Pseudomonas putida histidine kinase (PP_2354) [Q88KD6]

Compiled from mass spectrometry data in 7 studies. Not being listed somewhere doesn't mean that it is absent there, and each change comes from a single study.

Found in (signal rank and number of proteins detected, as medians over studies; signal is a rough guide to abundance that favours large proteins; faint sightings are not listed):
• cultured cells: rank 1300 of 2600 (4 studies, 1000 to 1800)

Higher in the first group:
• isoprenol vs no isoprenol [Pseudomonas putida KT2440 strain HGL0640 cultured in M9 glucose medium]: quantified only in 0640 isoprenol (n=3)
• acetate vs glucose as carbon source [Pseudomonas putida KT2440 wild-type strain cultures]: 5.1-fold (n=3)

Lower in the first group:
• L-malate added to D-alanine vs D-alanine alone [engineered Pseudomonas putida KT2440 strain grown in M9 minimal medium]: 2.8-fold (n=3)